Title: Schizosaccharomyces pombe FMN-dependent alpha-hydroxy acid dehydrogenase PB1A11.03 (SPAPB1A11.03) [Q9HDX2]

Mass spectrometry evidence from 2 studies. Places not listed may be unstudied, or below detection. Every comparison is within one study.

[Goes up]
• Schizosaccharomyces pombe whole-cell lysates; phosphate-free medium for 4 h vs before starvation: 4x
• Schizosaccharomyces pombe whole-cell lysates; phosphate-free medium for 8 h vs before starvation: 9.5x
• Schizosaccharomyces pombe whole-cell lysates; phosphate-free medium for 12 h vs before starvation: 9.2x
• Schizosaccharomyces pombe whole-cell lysates; phosphate-free medium for 24 h vs before starvation: 6.6x
• culture medium of Schizosaccharomyces pombe cells grown in defined synthetic medium for 12 h; phosphate starvation for 12 h vs phosphate-replete medium: 2.6x (n=3)